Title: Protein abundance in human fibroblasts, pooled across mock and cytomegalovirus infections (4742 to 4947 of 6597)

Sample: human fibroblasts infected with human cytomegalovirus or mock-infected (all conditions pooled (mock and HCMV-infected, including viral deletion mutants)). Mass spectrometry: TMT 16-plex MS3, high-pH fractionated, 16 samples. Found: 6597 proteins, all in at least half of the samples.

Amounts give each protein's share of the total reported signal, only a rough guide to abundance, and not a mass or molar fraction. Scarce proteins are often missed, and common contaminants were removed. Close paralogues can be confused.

- CPNE7 (Copine-7) — 23 ppm
- REPIN1 (DNA-binding protein REPIN1) — 23 ppm
- CHD5 (Chromodomain-helicase-DNA-binding protein 5) — 23 ppm
- PIK3CD (Phosphatidylinositol 4,5-bisphosphate 3-kinase catalytic subunit delta isoform) — 23 ppm
- PLCG2 (1-phosphatidylinositol 4,5-bisphosphate phosphodiesterase gamma-2) — 23 ppm
- MECR (Enoyl-[acyl-carrier-protein] reductase, mitochondrial) — 23 ppm
- MRPL20 (Large ribosomal subunit protein bL20m) — 23 ppm
- HLA-E (HLA class I histocompatibility antigen, alpha chain E) — 23 ppm
- GPX7 (Glutathione peroxidase 7) — 23 ppm
- UBAP1 (Ubiquitin-associated protein 1) — 23 ppm
- SCML2 (Sex comb on midleg-like protein 2) — 23 ppm
- URB2 (Unhealthy ribosome biogenesis protein 2 homolog) — 23 ppm
- SPATA20 (Spermatogenesis-associated protein 20) — 23 ppm
- LAMTOR3 (Ragulator complex protein LAMTOR3) — 23 ppm
- YPEL5 (Protein yippee-like 5) — 23 ppm
- ELMO1 (Engulfment and cell motility protein 1) — 23 ppm
- TANC2 (Protein TANC2) — 23 ppm
- RABIF (Guanine nucleotide exchange factor MSS4) — 23 ppm
- MTMR10 (Myotubularin-related protein 10) — 23 ppm
- NDUFA3 (NADH dehydrogenase [ubiquinone] 1 alpha subcomplex subunit 3) — 23 ppm
- MRPL17 (Large ribosomal subunit protein bL17m) — 23 ppm
- TMEM126A (Transmembrane protein 126A) — 23 ppm
- MSRA (Mitochondrial peptide methionine sulfoxide reductase) — 23 ppm
- MRPL38 (Large ribosomal subunit protein mL38) — 23 ppm
- TMEM11 (Transmembrane protein 11, mitochondrial) — 23 ppm
- BLOC1S3 (Biogenesis of lysosome-related organelles complex 1 subunit 3) — 23 ppm
- MRPL51 (Large ribosomal subunit protein mL51) — 23 ppm
- RGS19 (Regulator of G-protein signaling 19) — 23 ppm
- PAIP2 (Polyadenylate-binding protein-interacting protein 2) — 23 ppm
- MAPK7 (Mitogen-activated protein kinase 7) — 23 ppm
- SYF2 (Pre-mRNA-splicing factor SYF2) — 23 ppm
- GUF1 (Translation factor GUF1, mitochondrial) — 23 ppm
- TMA7 (Translation machinery-associated protein 7) — 23 ppm
- CARD19 (Caspase recruitment domain-containing protein 19) — 23 ppm
- TNFAIP8 (Tumor necrosis factor alpha-induced protein 8) — 23 ppm
- PLEKHM2 (Pleckstrin homology domain-containing family M member 2) — 23 ppm
- MAP4K4 (Mitogen-activated protein kinase kinase kinase kinase 4) — 23 ppm
- DNAJB2 (DnaJ homolog subfamily B member 2) — 23 ppm
- NUP43 (Nucleoporin Nup43) — 23 ppm
- SLC20A1 (Sodium-dependent phosphate transporter 1) — 23 ppm
- MED25 (Mediator of RNA polymerase II transcription subunit 25) — 23 ppm
- PREX1 (Phosphatidylinositol 3,4,5-trisphosphate-dependent Rac exchanger 1 protein) — 23 ppm
- ITM2C (Integral membrane protein 2C) — 23 ppm
- RNF126 (E3 ubiquitin-protein ligase RNF126) — 23 ppm
- CXCL12 (Stromal cell-derived factor 1) — 23 ppm
- HSPA1L (Heat shock 70 kDa protein 1-like) — 23 ppm
- DNAJC15 (DnaJ homolog subfamily C member 15) — 23 ppm
- FOSL2 (Fos-related antigen 2) — 23 ppm
- TUSC3 (Dolichyl-diphosphooligosaccharide--protein glycosyltransferase subunit TUSC3) — 23 ppm
- MPV17 (Mitochondrial inner membrane protein Mpv17) — 23 ppm
- ECT2 (Protein ECT2) — 23 ppm
- POLR2H (DNA-directed RNA polymerases I, II, and III subunit RPABC3) — 23 ppm
- SPOUT1 (28S rRNA (uridine-N(3))-methyltransferase) — 23 ppm
- POLE4 (DNA polymerase epsilon subunit 4) — 23 ppm
- CDC25B (M-phase inducer phosphatase 2) — 23 ppm
- ETS1 (Protein C-ets-1) — 22 ppm
- CABIN1 (Calcineurin-binding protein cabin-1) — 22 ppm
- CLP1 (Polyribonucleotide 5'-hydroxyl-kinase Clp1) — 22 ppm
- CBX8 (Chromobox protein homolog 8) — 22 ppm
- ZNF787 (Zinc finger protein 787) — 22 ppm
- TEPSIN (AP-4 complex accessory subunit Tepsin) — 22 ppm
- ATP7A (Copper-transporting ATPase 1) — 22 ppm
- GPAT4 (Glycerol-3-phosphate acyltransferase 4) — 22 ppm
- DNAJC21 (DnaJ homolog subfamily C member 21) — 22 ppm
- LIMK2 (LIM domain kinase 2) — 22 ppm
- SOS1 (Son of sevenless homolog 1) — 22 ppm
- CNTRL (Centriolin) — 22 ppm
- TBC1D22A (TBC1 domain family member 22A) — 22 ppm
- BDH2 (Dehydrogenase/reductase SDR family member 6) — 22 ppm
- UBXN6 (UBX domain-containing protein 6) — 22 ppm
- MALSU1 (Mitochondrial assembly of ribosomal large subunit protein 1) — 22 ppm
- LPCAT2 (Lysophosphatidylcholine acyltransferase 2) — 22 ppm
- FNTB (Protein farnesyltransferase subunit beta) — 22 ppm
- WDR7 (WD repeat-containing protein 7) — 22 ppm
- SUZ12 (Polycomb protein SUZ12) — 22 ppm
- TARBP2 (RISC-loading complex subunit TARBP2) — 22 ppm
- NDUFB4 (NADH dehydrogenase [ubiquinone] 1 beta subcomplex subunit 4) — 22 ppm
- C15orf40 (UPF0235 protein C15orf40) — 22 ppm
- CGAS (Cyclic GMP-AMP synthase) — 22 ppm
- HMG20A (High mobility group protein 20A) — 22 ppm
- FABP4 (Fatty acid-binding protein, adipocyte) — 22 ppm
- SENP8 (Sentrin-specific protease 8) — 22 ppm
- SNIP1 (Smad nuclear-interacting protein 1) — 22 ppm
- NEURL4 (Neuralized-like protein 4) — 22 ppm
- TSPAN6 (Tetraspanin-6) — 22 ppm
- PPP1R37 (Protein phosphatase 1 regulatory subunit 37) — 22 ppm
- ISYNA1 (Inositol-3-phosphate synthase 1) — 22 ppm
- ST7 (Suppressor of tumorigenicity 7 protein) — 22 ppm
- ITPK1 (Inositol-tetrakisphosphate 1-kinase) — 22 ppm
- KLHDC4 (Kelch domain-containing protein 4) — 22 ppm
- ANAPC13 (Anaphase-promoting complex subunit 13) — 22 ppm
- CHD9 (Chromodomain-helicase-DNA-binding protein 9) — 22 ppm
- SLC12A4 (Solute carrier family 12 member 4) — 22 ppm
- DAXX (Death domain-associated protein 6) — 22 ppm
- UGCG (Ceramide glucosyltransferase) — 22 ppm
- RRP36 (Ribosomal RNA processing protein 36 homolog) — 22 ppm
- US26 (Protein US26) from Human cytomegalovirus — 22 ppm
- GPSM2 (G-protein-signaling modulator 2) — 22 ppm
- NIT1 (Deaminated glutathione amidase) — 22 ppm
- ELL (RNA polymerase II elongation factor ELL) — 22 ppm
- RAB29 (Ras-related protein Rab-7L1) — 22 ppm
- TNFAIP2 (Tumor necrosis factor alpha-induced protein 2) — 22 ppm
- TNIK (TRAF2 and NCK-interacting protein kinase) — 22 ppm
- PDGFRB (Platelet-derived growth factor receptor beta) — 22 ppm
- PROX1 (Prospero homeobox protein 1) — 22 ppm
- CASKIN2 (Caskin-2) — 22 ppm
- IRF2BPL (Probable E3 ubiquitin-protein ligase IRF2BPL) — 22 ppm
- GALNS (N-acetylgalactosamine-6-sulfatase) — 22 ppm
- TRANK1 (TPR and ankyrin repeat-containing protein 1) — 22 ppm
- TRERF1 (Transcriptional-regulating factor 1) — 22 ppm
- ARL6IP4 (ADP-ribosylation factor-like protein 6-interacting protein 4) — 22 ppm
- CA13 (Carbonic anhydrase 13) — 22 ppm
- GNPTAB (N-acetylglucosamine-1-phosphotransferase subunits alpha/beta) — 22 ppm
- OBSL1 (Obscurin-like protein 1) — 22 ppm
- RAC2 (Ras-related C3 botulinum toxin substrate 2) — 22 ppm
- MMADHC (Cobalamin trafficking protein CblD) — 22 ppm
- MED10 (Mediator of RNA polymerase II transcription subunit 10) — 22 ppm
- BUD13 (BUD13 homolog) — 22 ppm
- PHIP (PH-interacting protein) — 22 ppm
- MRPL23 (Large ribosomal subunit protein uL23m) — 22 ppm
- ZNF609 (Zinc finger protein 609) — 21 ppm
- ENDOG (Endonuclease G, mitochondrial) — 21 ppm
- DPCD (Protein DPCD) — 21 ppm
- MBD2 (Methyl-CpG-binding domain protein 2) — 21 ppm
- HMMR (Hyaluronan mediated motility receptor) — 21 ppm
- CHAC2 (Glutathione-specific gamma-glutamylcyclotransferase 2) — 21 ppm
- WWP2 (NEDD4-like E3 ubiquitin-protein ligase WWP2) — 21 ppm
- TM9SF1 (Transmembrane 9 superfamily member 1) — 21 ppm
- OVCA2 (Esterase OVCA2) — 21 ppm
- TPRG1L (Tumor protein p63-regulated gene 1-like protein) — 21 ppm
- DNAJC17 (DnaJ homolog subfamily C member 17) — 21 ppm
- ATG13 (Autophagy-related protein 13) — 21 ppm
- FMC1 (Protein FMC1 homolog) — 21 ppm
- STARD4 (StAR-related lipid transfer protein 4) — 21 ppm
- COX17 (Cytochrome c oxidase copper chaperone) — 21 ppm
- ZNF800 (Zinc finger protein 800) — 21 ppm
- CTU2 (Cytoplasmic tRNA 2-thiolation protein 2) — 21 ppm
- SELENOF (Selenoprotein F) — 21 ppm
- OXSM (3-oxoacyl-[acyl-carrier-protein] synthase, mitochondrial) — 21 ppm
- NDUFA13 (NADH dehydrogenase [ubiquinone] 1 alpha subcomplex subunit 13) — 21 ppm
- SPAG7 (Sperm-associated antigen 7) — 21 ppm
- SMG5 (Nonsense-mediated mRNA decay factor SMG5) — 21 ppm
- C14orf119 (Uncharacterized protein C14orf119) — 21 ppm
- TRAPPC6B (Trafficking protein particle complex subunit 6B) — 21 ppm
- POP7 (Ribonuclease P protein subunit p20) — 21 ppm
- FBXL20 (F-box/LRR-repeat protein 20) — 21 ppm
- RWDD4 (RWD domain-containing protein 4) — 21 ppm
- MYO15A (Unconventional myosin-XV) — 21 ppm
- CCP110 (Centriolar coiled-coil protein of 110 kDa) — 21 ppm
- HSD17B14 (L-fucose dehydrogenase) — 21 ppm
- PPP1R11 (E3 ubiquitin-protein ligase PPP1R11) — 21 ppm
- FPGS (Folylpolyglutamate synthase, mitochondrial) — 21 ppm
- R3HDM1 (R3H domain-containing protein 1) — 21 ppm
- EML3 (Echinoderm microtubule-associated protein-like 3) — 21 ppm
- SERPINF1 (Pigment epithelium-derived factor) — 21 ppm
- NHEJ1 (Non-homologous end-joining factor 1) — 21 ppm
- XPO6 (Exportin-6) — 21 ppm
- NSMCE3 (Non-structural maintenance of chromosomes element 3 homolog) — 21 ppm
- SMG9 (Nonsense-mediated mRNA decay factor SMG9) — 21 ppm
- PPP1CC (Serine/threonine-protein phosphatase PP1-gamma catalytic subunit) — 21 ppm
- PLP2 (Proteolipid protein 2) — 21 ppm
- HPS5 (BLOC-2 complex member HPS5) — 21 ppm
- BORCS6 (BLOC-1-related complex subunit 6) — 21 ppm
- AFF3 (AF4/FMR2 family member 3) — 21 ppm
- POLR3E (DNA-directed RNA polymerase III subunit RPC5) — 21 ppm
- NDUFAB1 (Acyl carrier protein, mitochondrial) — 21 ppm
- NDEL1 (Nuclear distribution protein nudE-like 1) — 21 ppm
- NKAP (NF-kappa-B-activating protein) — 21 ppm
- COL11A1 (Collagen alpha-1(XI) chain) — 21 ppm
- CST3 (Cystatin-C) — 21 ppm
- SCAMP4 (Secretory carrier-associated membrane protein 4) — 21 ppm
- TRMU (Mitochondrial tRNA-specific 2-thiouridylase 1) — 21 ppm
- PHF2 (Lysine-specific demethylase PHF2) — 21 ppm
- GATC (Glutamyl-tRNA(Gln) amidotransferase subunit C, mitochondrial) — 21 ppm
- KIF21A (Kinesin-like protein KIF21A) — 21 ppm
- CCNL1 (Cyclin-L1) — 21 ppm
- BRPF1 (Peregrin) — 21 ppm
- CEP350 (Centrosome-associated protein 350) — 21 ppm
- FAM162A (Protein FAM162A) — 21 ppm
- LPXN (Leupaxin) — 21 ppm
- RREB1 (Ras-responsive element-binding protein 1) — 21 ppm
- TK2 (Thymidine kinase 2, mitochondrial) — 21 ppm
- ARHGEF40 (Rho guanine nucleotide exchange factor 40) — 21 ppm
- MINK1 (Misshapen-like kinase 1) — 21 ppm
- ANAPC16 (Anaphase-promoting complex subunit 16) — 21 ppm
- AKT1S1 (Proline-rich AKT1 substrate 1) — 21 ppm
- TRIM4 (E3 ubiquitin-protein ligase TRIM4) — 21 ppm
- ATG101 (Autophagy-related protein 101) — 21 ppm
- IP6K1 (Inositol hexakisphosphate kinase 1) — 21 ppm
- BCL7B (B-cell CLL/lymphoma 7 protein family member B) — 21 ppm
- ACAD11 (Acyl-CoA dehydrogenase family member 11) — 21 ppm
- SHPK (Sedoheptulokinase) — 21 ppm
- TMEM201 (Transmembrane protein 201) — 21 ppm
- CCDC137 (Coiled-coil domain-containing protein 137) — 21 ppm
- TRAPPC10 (Trafficking protein particle complex subunit 10) — 21 ppm
- LPCAT4 (Lysophospholipid acyltransferase LPCAT4) — 21 ppm
- LSM3 (U6 snRNA-associated Sm-like protein LSm3) — 21 ppm
- COMMD5 (COMM domain-containing protein 5) — 21 ppm
- TRMT10A (tRNA methyltransferase 10 homolog A) — 21 ppm
- C5orf22 (UPF0489 protein C5orf22) — 21 ppm
- MFN2 (Mitofusin-2) — 21 ppm
- TXNL4A (Thioredoxin-like protein 4A) — 20 ppm
- GTF2H4 (General transcription factor IIH subunit 4) — 20 ppm
- TIPIN (TIMELESS-interacting protein) — 20 ppm
- CASC3 (Protein CASC3) — 20 ppm
- SPG11 (Spatacsin) — 20 ppm